== Isca2, Iron-sulfur cluster assembly 2, Rattus norvegicus ==

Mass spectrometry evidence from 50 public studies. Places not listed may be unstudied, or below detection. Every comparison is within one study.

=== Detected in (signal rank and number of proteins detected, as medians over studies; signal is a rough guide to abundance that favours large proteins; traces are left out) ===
atrial cardiomyocytes | no. 760 of 4400 (1 study)
heart | no. 1000 of 4300 (8 studies, middle half 890 to 1200)
right atrium | no. 1300 of 5700 (1 study)
left atrium | no. 1300 of 5600 (1 study)
right ventricle | no. 1400 of 5300 (1 study)
left ventricle | no. 1400 of 5400 (1 study)
kidney | no. 1500 of 6200 (4 studies, 1400 to 1900)
cerebral cortex | no. 1300 of 3900 (1 study)
heart left ventricle | no. 1300 of 3300 (4 studies, 900 to 1600)
spinal cord | no. 2000 of 6700 (2 studies, 66 to 3900)
cerebellar white matter | no. 1800 of 4900 (1 study)
kidney tubules | no. 2000 of 5900 (1 study)
cerebellum molecular layer | no. 1900 of 5100 (1 study)
glomerulus | no. 2200 of 6200 (1 study)
liver | no. 1800 of 3900 (6 studies, 1400 to 2600)
submandibular gland | no. 2100 of 4700 (1 study)
cardiomyocytes | no. 2200 of 4700 (2 studies, 1700 to 2700)
skeletal muscle | no. 1900 of 3400 (1 study)
lung | no. 3000 of 7600 (2 studies, 2700 to 3300)
frontal cortex | no. 2600 of 5800 (2 studies, 2100 to 3200)
trigeminal ganglion | no. 2500 of 4800 (1 study)
medial amygdala | no. 2500 of 4500 (1 study)
hippocampus | no. 2600 of 4800 (7 studies, 1800 to 3100)
neocortex | no. 2200 of 3300 (1 study)
testis | no. 2900 of 5600 (1 study)
medial prefrontal cortex | no. 2900 of 4500 (1 study)
neurointermediate lobe of pituitary | no. 3800 of 7400 (2 studies)
NR8383 cells | no. 3500 of 6000 (1 study)
primitive heart tube | no. 4200 of 7100 (1 study)
bone marrow mesenchymal stromal cells | no. 5000 of 7300 (1 study)

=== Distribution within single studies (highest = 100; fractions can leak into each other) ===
kidney 100, skeletal muscle 56, testis 33, lung 25

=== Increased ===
membrane-enriched fraction of rat L6 myoblast cell line differentiated into myotubes; 3 days of differentiation vs undifferentiated myoblasts: 1.3-fold (n=3)
membrane-enriched fraction of rat L6 myoblast cell line differentiated into myotubes; 7-day myotubes vs undifferentiated myoblasts: 1.6-fold (n=3)
liver of male Sprague-Dawley rats; pork protein diet vs casein diet: 1.4-fold (n=10)

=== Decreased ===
neonatal rat ventricular myocytes in culture; Tbx18 transduction vs GFP transduction: 1.4-fold (n=5)

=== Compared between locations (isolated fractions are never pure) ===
Rattus norvegicus; lung vs kidney: 4.2-fold lower (n=4)
Rattus norvegicus; testis vs kidney: 2.8-fold lower (n=4)